**PE 18:0_20:2**

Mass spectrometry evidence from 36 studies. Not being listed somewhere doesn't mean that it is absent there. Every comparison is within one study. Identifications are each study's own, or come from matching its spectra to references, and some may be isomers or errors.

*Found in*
  blood plasma (Homo sapiens)	4 studies
  liver (Mus musculus)	4 studies
  MDA-MB-231 cells (Homo sapiens)	2 studies
  Hep3B cells (Homo sapiens)	2 studies
  heart (Mus musculus)	2 studies
  basal ganglia (Mus musculus)	2 studies
  cerebellum (Mus musculus)	2 studies
  medulla (Mus musculus)	2 studies
  midbrain (Mus musculus)	2 studies
  pons (Mus musculus)	2 studies
  thalamus (Mus musculus)	2 studies
  right ventricle (Ovis aries)	2 studies
  1771 cells (Canis lupus familiaris)	1 study
  Abram cells (Canis lupus familiaris)	1 study
  Angus cells (Canis lupus familiaris)	1 study
  Bliley cells (Canis lupus familiaris)	1 study
  C2 cells (Canis lupus familiaris)	1 study
  CML10C2 cells (Canis lupus familiaris)	1 study
  CML6M cells (Canis lupus familiaris)	1 study
  CMT12 cells (Canis lupus familiaris)	1 study
  CMT27 cells (Canis lupus familiaris)	1 study
  CTAC cells (Canis lupus familiaris)	1 study
  Cindy-HSA cells (Canis lupus familiaris)	1 study
  D17 cells (Canis lupus familiaris)	1 study
  DH82 cells (Canis lupus familiaris)	1 study
  Den-HSA cells (Canis lupus familiaris)	1 study
  Gracie cells (Canis lupus familiaris)	1 study
  HMPOS cells (Canis lupus familiaris)	1 study
  Jones cells (Canis lupus familiaris)	1 study
  McKinley cells (Canis lupus familiaris)	1 study
  Moresco cells (Canis lupus familiaris)	1 study
  OS24 cells (Canis lupus familiaris)	1 study
  OSA8 cells (Canis lupus familiaris)	1 study
  PARKS cells (Canis lupus familiaris)	1 study
  SB cells (Canis lupus familiaris)	1 study
  STSA-1 cells (Canis lupus familiaris)	1 study
  Tyler1 cells (Canis lupus familiaris)	1 study
  Tyler2 cells (Canis lupus familiaris)	1 study
  Yamane cells (Canis lupus familiaris)	1 study
  skeletal muscle (Danio rerio)	1 study
  whole body (Haemonchus contortus)	1 study
  K562 cells (Homo sapiens)	1 study
  iPSC-derived cardiomyocytes (Homo sapiens)	1 study
  tongue (Homo sapiens)	1 study
  aortic valve (Homo sapiens)	1 study
  U2OS cells (Homo sapiens)	1 study
  MCF-7 cells (Homo sapiens)	1 study
  T-47D cells (Homo sapiens)	1 study
  A549 cells (Homo sapiens)	1 study
  MIA PaCa-2 cells (Homo sapiens)	1 study
  adrenal gland (Mus musculus)	1 study
  brain (Mus musculus)	1 study
  eye (Mus musculus)	1 study
  kidney (Mus musculus)	1 study
  skeletal muscle (Mus musculus)	1 study
  testis (Mus musculus)	1 study
  bone marrow-derived macrophages (Mus musculus)	1 study
  cerebral cortex (Mus musculus)	1 study
  hippocampus (Mus musculus)	1 study
  hypothalamus (Mus musculus)	1 study
  olfactory bulb (Mus musculus)	1 study
  retina (Mus musculus)	1 study
  embryonic fibroblasts (Mus musculus)	1 study
  lung airways (Mus musculus)	1 study
  KPC cells (Mus musculus)	1 study
  tumor allograft (Mus musculus)	1 study
  spleen (Myotis lucifugus)	1 study
  spleen (Myotis lucifugus with Pseudogymnoascus destructans)	1 study
  white adipose tissue (Myotis lucifugus)	1 study
  optic tectum (Xenopus laevis)	1 study

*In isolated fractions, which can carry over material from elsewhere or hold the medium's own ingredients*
  heart, mitochondria (Mus musculus)	1 study

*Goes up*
  Fads2 knockout vs wild type [adrenal gland of 8-10 week old male C57BL/6J mice]: 2.9x (n=3)
  calcific vs mildly diseased section [tricuspid aortic valve tissue from female patients with fibro-calcific aortic valve disease]: 1.8x (n=6)
  TLR4 ligand (48 h) vs untreated [bone marrow-derived macrophages from male C57BL/6J mice]: 1.5x (n=4)
  TLR2 ligand (48 h) vs no ligand, both preloaded with acetylated LDL [bone marrow-derived macrophages from male C57BL/6J mice]: 1.5x (n=4)
  TLR7 ligand (48 h) vs no ligand, both preloaded with acetylated LDL [bone marrow-derived macrophages from male C57BL/6J mice]: 1.9x (n=4)
  TLR9 ligand (48 h) vs no ligand, both preloaded with acetylated LDL [bone marrow-derived macrophages from male C57BL/6J mice]: 1.9x (n=4)
  TLR4 ligand (48 h) vs untreated [bone marrow-derived macrophages differentiated in culture from C57BL/6J mice]: 1.6x (n=4)
  TLR7 ligand (48 h) vs untreated [bone marrow-derived macrophages differentiated in culture from C57BL/6J mice]: 1.5x (n=4)
  TLR3 ligand (48 h) vs untreated, TRIF knockout [bone marrow-derived macrophages from C57BL/6J mice]: 1.5x (n=4)
  TLR4 ligand plus interferon-gamma vs untreated [bone marrow-derived macrophages from C57BL/6J mice, wild-type]: 1.7x (n=4)
  Fads2 knockout vs wild type [brain of 8-10 week old male C57BL/6J mice]: 1.7x (n=3)
  Fads2 knockout vs wild type [eye of 8-10 week old male C57BL/6J mice]: 1.8x (n=3)
  Fads2 knockout vs wild type [kidney of 8-10 week old male C57BL/6J mice]: 1.8x (n=3)
  Fads2 knockout vs wild type [liver of 8-10 week old male C57BL/6J mice]: 1.6x (n=3)
  chronic 10% CCl4 vs olive oil control [liver of adult male mice]: 1.9x (n=6)
  acute 5% CCl4 vs olive oil control [liver of adult male mice]: 1.5x (n=6)
  palbociclib (200 nM, 7 days) vs DMSO [human MCF-7 breast cancer cells]: 1.7x (n=4)
  giredestrant plus palbociclib (7 days) vs DMSO [human MCF-7 breast cancer cells]: 1.8x (n=4)
  Fads2 knockout vs wild type [skeletal muscle of 8-10 week old male C57BL/6J mice]: 1.6x (n=3)
  Fads2 knockout vs wild type [testis of 8-10 week old male C57BL/6J mice]: 4.6x (n=3)